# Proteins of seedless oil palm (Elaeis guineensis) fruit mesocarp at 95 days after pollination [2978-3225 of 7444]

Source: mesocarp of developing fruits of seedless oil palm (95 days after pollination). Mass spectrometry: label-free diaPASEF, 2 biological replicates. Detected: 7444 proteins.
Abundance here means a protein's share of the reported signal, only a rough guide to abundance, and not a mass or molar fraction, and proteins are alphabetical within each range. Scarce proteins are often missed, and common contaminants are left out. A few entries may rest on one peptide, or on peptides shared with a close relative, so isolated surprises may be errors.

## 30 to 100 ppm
XP_010904740.1 uncharacterized protein LOC105032086 (ncbi_105032086); XP_010904782.1 uncharacterized protein LOC105032125 isoform X1 (ncbi_105032125); XP_029116786.1 putative oligosaccharyltransferase complex subunit CG9662 (ncbi_105032191); XP_010905666.1 30S ribosomal protein S10, chloroplastic (ncbi_105032797); XP_010906042.3 UBP1-associated protein 2A (ncbi_105033087); XP_010906084.1 phenylalanine--tRNA ligase beta subunit, cytoplasmic isoform X1 (ncbi_105033119); XP_010906603.1 laccase-17 (ncbi_105033473); XP_010906721.1 uncharacterized protein LOC105033555 (ncbi_105033555); XP_010906725.1 CCR4-NOT transcription complex subunit 10 (ncbi_105033564); XP_010907453.1 cyclin-dependent kinases regulatory subunit 1 (ncbi_105034117); XP_010907494.1 UDP-sulfoquinovose synthase, chloroplastic (ncbi_105034144); XP_010907703.1 signal recognition particle 14 kDa protein (ncbi_105034303); XP_010907731.1 chromatin remodeling protein EBS isoform X1 (ncbi_105034320); XP_029117463.1 riboflavin biosynthesis protein PYRR, chloroplastic isoform X1 (ncbi_105034441); XP_010907932.1 probable carboxylesterase 15 (ncbi_105034451); XP_010907974.2 LOW QUALITY PROTEIN: CSC1-like protein ERD4 (ncbi_105034485); XP_010908145.1 peroxisome biogenesis protein 22 (ncbi_105034626); XP_010908280.1 brefeldin A-inhibited guanine nucleotide-exchange protein 2 (ncbi_105034722); XP_010908457.1 lysM domain-containing GPI-anchored protein 1 (ncbi_105034846); XP_010908477.1 probable glucan 1,3-alpha-glucosidase (ncbi_105034860); XP_010908559.2 uncharacterized acetyltransferase At3g50280 (ncbi_105034923); XP_019702810.1 LOW QUALITY PROTEIN: chitin elicitor receptor kinase 1-like (ncbi_105035153); XP_010909190.1 casein kinase 1-like protein 2 (ncbi_105035317).
XP_010909209.1 callose synthase 9 (ncbi_105035361); XP_010909351.2 protein CHLOROPLAST ENHANCING STRESS TOLERANCE, chloroplastic (ncbi_105035480); XP_010909534.1 pyrroline-5-carboxylate reductase (ncbi_105035622); XP_019702957.1 alkaline/neutral invertase CINV2 (ncbi_105035662); XP_019702972.1 4-hydroxyphenylpyruvate dioxygenase (ncbi_105035707); XP_010909810.1 uncharacterized protein LOC105035810 isoform X1 (ncbi_105035810); XP_010910048.1 oxysterol-binding protein-related protein 3A (ncbi_105036012); XP_010910123.1 uncharacterized protein LOC105036081 (ncbi_105036081); XP_010910140.1 magnesium-protoporphyrin IX monomethyl ester [oxidative] cyclase, chloroplastic isoform X1 (ncbi_105036097); XP_010910270.1 plant UBX domain-containing protein 2-like (ncbi_105036202); XP_010910477.1 non-lysosomal glucosylceramidase isoform X1 (ncbi_105036407); XP_010910680.2 serine/threonine receptor-like kinase NFP (ncbi_105036629); XP_010910782.1 protein BPS1, chloroplastic-like (ncbi_105036744); XP_010910862.1 FT-interacting protein 3 (ncbi_105036827); XP_010910894.1 glutathione S-transferase F11 (ncbi_105036869); XP_010910975.1 vesicle-associated membrane protein 727 (ncbi_105036956); XP_010911251.1 uncharacterized protein LOC105037261 (ncbi_105037261); XP_010929089.2 protein FLX-like 2 (ncbi_105037557); XP_010911527.2 probable leucine-rich repeat receptor-like protein kinase At1g35710, partial (ncbi_105037580); XP_010911792.1 probable pectinesterase/pectinesterase inhibitor 51 (ncbi_105037873); XP_010911806.1 uncharacterized protein LOC105037888 isoform X1 (ncbi_105037888); XP_010912298.1 signal recognition particle 54 kDa protein, chloroplastic (ncbi_105038252); XP_010912333.2 small RNA-binding protein 11, chloroplastic (ncbi_105038278).
XP_010912698.1 ras-related protein RABD1 isoform X1 (ncbi_105038553); XP_010912844.2 LOW QUALITY PROTEIN: inactive LRR receptor-like serine/threonine-protein kinase BIR2 (ncbi_105038666); XP_010913092.1 proteasome assembly chaperone 4 (ncbi_105038873); XP_010913215.1 uncharacterized protein At1g03900 (ncbi_105038964); XP_010913703.1 probable protein phosphatase 2C 52 isoform X1 (ncbi_105039292); XP_010913868.1 pyrophosphate--fructose 6-phosphate 1-phosphotransferase subunit alpha (ncbi_105039431); XP_029118742.1 RCC1 domain-containing protein RUG3, mitochondrial isoform X1 (ncbi_105039719); XP_010914677.1 GDSL esterase/lipase At1g09390 (ncbi_105040009); XP_010914821.1 nuclear pore complex protein NUP98A isoform X1 (ncbi_105040130); XP_010914844.1 2-methoxy-6-polyprenyl-1,4-benzoquinol methylase, mitochondrial (ncbi_105040142); XP_010914977.1 probable sodium/metabolite cotransporter BASS2, chloroplastic isoform X1 (ncbi_105040242); XP_019705057.1 3-hydroxyisobutyryl-CoA hydrolase-like protein 3, mitochondrial isoform X6 (ncbi_105040272); XP_010915158.1 histone deacetylase 1 (ncbi_105040368); XP_010915247.1 transmembrane 9 superfamily member 7 (ncbi_105040431); XP_010915560.1 uncharacterized protein LOC105040638 (ncbi_105040638); XP_010915765.1 reticulon-like protein B2 (ncbi_105040778); XP_010915778.1 late embryogenesis abundant protein Lea14-A (ncbi_105040787); XP_010915909.1 uncharacterized protein LOC105040869 (ncbi_105040869); XP_010915964.1 heme-binding protein 2 (ncbi_105040913); XP_010916154.1 uncharacterized protein LOC105041061 (ncbi_105041061); XP_010916353.1 tetraketide alpha-pyrone reductase 2 isoform X1 (ncbi_105041193); XP_010916390.1 uncharacterized protein LOC105041220 isoform X1 (ncbi_105041220); XP_010916480.1 citrate synthase, glyoxysomal (ncbi_105041280).
XP_010916545.1 30S ribosomal protein S13, chloroplastic (ncbi_105041319); XP_010916556.1 eukaryotic peptide chain release factor subunit 1-3 (ncbi_105041328); XP_029119591.1 pentatricopeptide repeat-containing protein At4g01570 (ncbi_105041554); XP_010917099.1 pectinesterase 31 (ncbi_105041772); XP_010917311.1 ras-related protein Rab11D (ncbi_105041934); XP_010917620.1 transmembrane emp24 domain-containing protein p24beta3 (ncbi_105042199); XP_010917699.2 LOW QUALITY PROTEIN: chloroplastic import inner membrane translocase subunit TIM22-2 (ncbi_105042263); XP_010918029.1 uncharacterized protein LOC105042492 (ncbi_105042492); XP_010918110.1 single-stranded DNA-binding protein, mitochondrial isoform X1 (ncbi_105042545); XP_010918174.1 coiled-coil domain-containing protein 124 isoform X1 (ncbi_105042586); XP_010918267.1 cancer-related nucleoside-triphosphatase homolog (ncbi_105042666); XP_010918317.1 nucleolin isoform X1 (ncbi_105042717); XP_010918546.1 tubulin beta chain (ncbi_105042885); XP_010918774.1 bet1-like SNARE 1-1 (ncbi_105043058); XP_029119809.1 poly (ncbi_105043170); XP_010919114.1 50S ribosomal protein L5, chloroplastic (ncbi_105043313); XP_010919469.1 methionine aminopeptidase 1A isoform X1 (ncbi_105043587); XP_010919654.1 uncharacterized protein LOC105043694 (ncbi_105043694); XP_010920519.1 transcription initiation factor IIA subunit 1 isoform X1 (ncbi_105044356); XP_010920526.1 protein TOC75-3, chloroplastic (ncbi_105044361); XP_010920645.1 UDP-glucuronic acid decarboxylase 6 isoform X1 (ncbi_105044444); XP_010921576.1 coatomer subunit beta'-1 isoform X1 (ncbi_105044587); XP_010920909.1 uncharacterized protein LOC105044642 isoform X1 (ncbi_105044642).
XP_010920927.1 uncharacterized protein LOC105044657 (ncbi_105044657); XP_010920972.1 nitrilase-like protein 2 isoform X1 (ncbi_105044681); XP_010920995.1 importin subunit beta-1 (ncbi_105044707); XP_010921243.1 uncharacterized protein LOC105044857 (ncbi_105044857); XP_010921279.1 uncharacterized protein At5g39570 (ncbi_105044895); XP_010921441.1 uncharacterized protein LOC105044999 (ncbi_105044999); XP_010921519.1 uncharacterized protein LOC105045057 (ncbi_105045057); XP_010921588.1 protein TPR1 isoform X1 (ncbi_105045131); XP_010921666.1 protein pleiotropic regulatory locus 1 (ncbi_105045188); XP_010921737.1 divinyl chlorophyllide a 8-vinyl-reductase, chloroplastic (ncbi_105045229); XP_010921937.1 translation initiation factor IF-2, chloroplastic isoform X1 (ncbi_105045376); XP_010925584.1 heat shock 70 kDa protein 14 (ncbi_105045377); XP_010921961.1 ABC transporter F family member 4 (ncbi_105045396); XP_010922333.1 protein TRIGALACTOSYLDIACYLGLYCEROL 2, chloroplastic (ncbi_105045667); XP_010922477.2 BTB/POZ domain-containing protein At5g60050 (ncbi_105045776); XP_010922499.1 probable LRR receptor-like serine/threonine-protein kinase At1g67720 (ncbi_105045794); XP_010922551.1 uncharacterized protein LOC105045829 isoform X1 (ncbi_105045829); XP_010922673.1 TOM1-like protein 6 (ncbi_105045929); XP_010922774.1 cysteine desulfurase 1, chloroplastic isoform X1 (ncbi_105046007); XP_010922839.1 vacuolar protein sorting-associated protein 32 homolog 2 (ncbi_105046050); XP_010923111.1 protein SRC2 homolog (ncbi_105046268); XP_010923186.1 7-deoxyloganetic acid glucosyltransferase (ncbi_105046325); NP_001306840.1 BI1-like protein (ncbi_105046588).
XP_010924236.1 probable calcium-binding protein CML36 (ncbi_105047122); XP_010924425.1 hepatocyte growth factor-regulated tyrosine kinase substrate isoform X1 (ncbi_105047267); XP_010924442.1 hexokinase-2 isoform X1 (ncbi_105047281); XP_010924464.1 ATP-dependent 6-phosphofructokinase 3 (ncbi_105047293); XP_010924542.1 aspartic proteinase NANA, chloroplast (ncbi_105047341); XP_010924741.1 uncharacterized protein LOC105047501 (ncbi_105047501); XP_010924764.1 neutral ceramidase isoform X1 (ncbi_105047518); XP_010924904.1 uncharacterized protein LOC105047607 (ncbi_105047607); XP_029121142.1 receptor-like serine/threonine-protein kinase ALE2 isoform X1 (ncbi_105047659); XP_010925003.1 phospholipase A1-II 5 (ncbi_105047667); XP_029121150.1 beta-galactosidase 8 isoform X1 (ncbi_105047685); XP_010925124.1 probable inactive receptor kinase At2g26730 (ncbi_105047754); XP_010925512.1 leucine-rich repeat extensin-like protein 4 (ncbi_105048023); XP_019707298.1 crocetin glucosyltransferase, chloroplastic, partial (ncbi_105048037); XP_010925541.1 receptor-like protein kinase HSL1 (ncbi_105048052); XP_010925588.1 uncharacterized protein LOC105048092 (ncbi_105048092); XP_019707288.1 protein HEADING DATE 3A isoform X1 (ncbi_105048191); XP_010925847.1 ras-related protein Rab7 (ncbi_105048281); XP_010926051.1 signal peptidase complex subunit 3A (ncbi_105048447); XP_010926148.1 uncharacterized protein LOC105048523 (ncbi_105048523); XP_029121387.1 undifferentiated embryonic cell transcription factor 1-like (ncbi_105048531); XP_010926263.1 probable protein phosphatase 2C BIPP2C1 (ncbi_105048609); XP_010926545.1 protein HGH1 homolog (ncbi_105048796).
XP_010910963.1 AIG2-like protein D (ncbi_105049279); XP_010927264.1 zinc finger CCCH domain-containing protein 40 (ncbi_105049340); XP_029122472.1 G-type lectin S-receptor-like serine/threonine-protein kinase LECRK3 isoform X1 (ncbi_105049604); XP_010927705.1 stearoyl-[acyl-carrier-protein] 9-desaturase, chloroplastic-like (ncbi_105049670); XP_010927713.1 conserved oligomeric Golgi complex subunit 2 isoform X1 (ncbi_105049676); XP_010927753.1 transcription factor TCP20 (ncbi_105049715); XP_029121851.1 uncharacterized protein LOC105049779 isoform X1 (ncbi_105049779); XP_010928414.1 zinc finger CCCH domain-containing protein 3 (ncbi_105050189); XP_010928441.1 polygalacturonase inhibitor (ncbi_105050208); XP_010928553.1 NLR family CARD domain-containing protein 3 isoform X1 (ncbi_105050291); XP_010928849.1 ras-related protein RGP1 (ncbi_105050498); XP_010928870.1 ER membrane protein complex subunit 3 (ncbi_105050515); XP_010929078.2 trafficking protein particle complex subunit 6b (ncbi_105050664); XP_010929084.1 plant cysteine oxidase 3 isoform X1 (ncbi_105050670); XP_010929094.1 UDP-glycosyltransferase 71K1 (ncbi_105050676); XP_010929582.1 uncharacterized protein LOC105051020 (ncbi_105051020); XP_010929635.1 GEM-like protein 5 (ncbi_105051058); XP_010930043.1 plant UBX domain-containing protein 1 (ncbi_105051356); XP_029122391.1 argininosuccinate synthase, chloroplastic isoform X1 (ncbi_105051399); XP_010930250.1 uncharacterized protein LOC105051475 isoform X1 (ncbi_105051475); XP_010930527.1 eukaryotic translation initiation factor 2D isoform X1 (ncbi_105051683); XP_010930536.3 LOW QUALITY PROTEIN: probable carboxylesterase 18 (ncbi_105051684); XP_029122496.1 serine/arginine-rich splicing factor SR45 (ncbi_105051719).
XP_010930617.1 pyruvate kinase 1, cytosolic (ncbi_105051730); XP_010930775.1 transmembrane 9 superfamily member 1 (ncbi_105051840); XP_010930808.1 transcription factor TCP8 (ncbi_105051865); XP_029122458.1 vacuolar protein sorting-associated protein 20 homolog 2 (ncbi_105051878); XP_010931186.1 putative receptor protein kinase ZmPK1 (ncbi_105052166); XP_010931369.1 uncharacterized protein LOC105052299 (ncbi_105052299); XP_010931541.1 protein FLX-like 3 isoform X1 (ncbi_105052438); XP_010931613.1 uncharacterized protein LOC105052486 isoform X1 (ncbi_105052486); XP_010931615.1 acyl-CoA-binding domain-containing protein 6 (ncbi_105052489); XP_010932148.1 cinnamoyl-CoA reductase 1 (ncbi_105052868); XP_010932252.1 manganese-dependent ADP-ribose/CDP-alcohol diphosphatase isoform X1 (ncbi_105052964); XP_010932274.1 probable splicing factor 3A subunit 1 (ncbi_105052983); XP_010932363.1 adrenodoxin-like protein 2, mitochondrial isoform X1 (ncbi_105053053); XP_010932485.1 iron-sulfur protein NUBPL isoform X1 (ncbi_105053126); XP_010932855.1 chitinase 2 (ncbi_105053420); XP_010933248.1 LOW QUALITY PROTEIN: conserved oligomeric Golgi complex subunit 6 (ncbi_105053693); XP_019709384.1 probable 26S proteasome non-ATPase regulatory subunit 3 isoform X1 (ncbi_105053779); XP_010933594.1 GTP-binding protein YPTM2 isoform X1 (ncbi_105053946); XP_010933599.1 COP9 signalosome complex subunit 7 isoform X1 (ncbi_105053950); XP_010933750.2 uncharacterized protein LOC105054054 (ncbi_105054054); XP_010933792.1 uncharacterized protein LOC105054085 (ncbi_105054085); XP_029123052.1 heavy metal-associated isoprenylated plant protein 39 isoform X1 (ncbi_105054198); XP_010933964.1 CAAX prenyl protease 1 homolog (ncbi_105054204).
XP_010933982.1 probable polygalacturonase isoform X1 (ncbi_105054213); XP_029123193.1 peptidyl-prolyl cis-trans isomerase Pin1 isoform X1 (ncbi_105054412); XP_019710987.1 5-formyltetrahydrofolate cyclo-ligase, mitochondrial isoform X1 (ncbi_105054478); XP_010934332.1 protein GDAP2 homolog (ncbi_105054506); XP_010934656.1 putative peroxisomal acyl-coenzyme A oxidase 1.2 (ncbi_105054765); XP_010934774.1 uncharacterized protein LOC105054856 (ncbi_105054856); XP_010934811.1 UDP-N-acetylmuramoyl-L-alanyl-D-glutamate--2,6-diaminopimelate ligase MurE homolog, chloroplastic isoform X1 (ncbi_105054877); XP_010934872.1 UMP-CMP kinase 3 isoform X1 (ncbi_105054924); XP_010934889.2 putative invertase inhibitor (ncbi_105054937); XP_019709652.1 protein canopy-1 (ncbi_105055280); XP_010935511.1 delta(24)-sterol reductase (ncbi_105055409); XP_010935543.1 serine carboxypeptidase-like 34 (ncbi_105055434); XP_010935556.1 E3 ubiquitin-protein ligase RING1-like (ncbi_105055443); XP_010936034.1 uncharacterized protein LOC105055760 (ncbi_105055760); XP_010936058.1 60S ribosomal protein L21-1 (ncbi_105055776); XP_010936102.1 beta-adaptin-like protein C (ncbi_105055805); XP_029123638.1 serine carboxypeptidase-like 1 isoform X2 (ncbi_105055845); XP_010936334.1 plant intracellular Ras-group-related LRR protein 7 isoform X1 (ncbi_105055985); XP_010936447.1 probable 6-phosphogluconolactonase 2 (ncbi_105056077); XP_010936798.1 protein decapping 5 (ncbi_105056334); XP_010936863.1 purple acid phosphatase 3 (ncbi_105056384); XP_010936963.1 40S ribosomal protein S3-3 (ncbi_105056456); XP_029123790.1 uncharacterized protein LOC105056461 isoform X1 (ncbi_105056461).
XP_010937014.1 glutamate decarboxylase 1 (ncbi_105056494); XP_010937030.1 IST1 homolog (ncbi_105056514); XP_010937037.1 LRR receptor kinase BAK1 (ncbi_105056517); XP_010937063.1 vacuolar protein sorting-associated protein 29 (ncbi_105056541); XP_029123824.1 uncharacterized protein At5g39570 isoform X2 (ncbi_105056646); XP_010937405.1 protein EXORDIUM-like 2 (ncbi_105056792); XP_010937630.1 metallothionein-like protein type 2 (ncbi_105056942); XP_010937753.1 uncharacterized protein LOC105057021 isoform X1 (ncbi_105057021); XP_010938009.1 expansin-A2 (ncbi_105057201); XP_010938341.1 pathogenesis-related protein 1 (ncbi_105057434); XP_010938526.1 alpha-N-acetylglucosaminidase (ncbi_105057579); XP_010938539.1 T-complex protein 1 subunit epsilon (ncbi_105057589); XP_010938554.1 ferredoxin-dependent glutamate synthase, chloroplastic isoform X1 (ncbi_105057601); XP_010938781.1 amidase 1 isoform X1 (ncbi_105057785); XP_010938857.1 histone H2AX (ncbi_105057850); XP_010939164.1 erlin-2-B isoform X1 (ncbi_105058075); XP_010939359.1 uncharacterized protein LOC105058200 (ncbi_105058200); XP_010939711.2 protein DMR6-LIKE OXYGENASE 2 (ncbi_105058464); XP_010940139.1 glutamine--tRNA ligase (ncbi_105058790); XP_010940323.1 1,4-alpha-glucan-branching enzyme 1, chloroplastic/amyloplastic isoform X1 (ncbi_105058934); XP_010940660.1 carbamoyl-phosphate synthase small chain, chloroplastic isoform X1 (ncbi_105059138); XP_010940958.1 heterogeneous nuclear ribonucleoprotein Q (ncbi_105059378); XP_010941652.2 style cell-cycle inhibitor 1-A isoform X1 (ncbi_105059868).
XP_010941707.1 dihydroneopterin aldolase 2 (ncbi_105059902); XP_029116277.1 nucleobase-ascorbate transporter 3 (ncbi_105060003); XP_010941853.1 probable N-acetyl-gamma-glutamyl-phosphate reductase, chloroplastic isoform X1 (ncbi_105060005); XP_010941975.1 cytochrome c oxidase subunit 6a, mitochondrial (ncbi_105060081); XP_010942030.1 uncharacterized protein LOC105060113 isoform X1 (ncbi_105060113); XP_010942178.1 dynamin-2A isoform X1 (ncbi_105060254); XP_010942302.1 acetyl-coenzyme A synthetase, chloroplastic/glyoxysomal (ncbi_105060336); XP_010942321.1 respiratory burst oxidase homolog protein C (ncbi_105060351); XP_010942528.1 probable galactinol--sucrose galactosyltransferase 2 (ncbi_105060492); XP_010942726.1 ERAD-associated E3 ubiquitin-protein ligase HRD1 (ncbi_105060636); XP_010943403.1 glycerol-3-phosphate dehydrogenase SDP6, mitochondrial (ncbi_105061136); XP_010943416.1 heat stress transcription factor A-1 isoform X1 (ncbi_105061155); XP_010943704.2 LOW QUALITY PROTEIN: sialyltransferase-like protein 1 (ncbi_105061379); XP_010943714.1 flagellar radial spoke protein 5 (ncbi_105061388); XP_010943891.1 H/ACA ribonucleoprotein complex subunit 4 (ncbi_105061517); XP_010943897.1 COP9 signalosome complex subunit 3 (ncbi_105061520); XP_019702870.1 uncharacterized protein LOC109505138 (ncbi_109505138); XP_019703820.1 uncharacterized protein LOC109505491 (ncbi_109505491).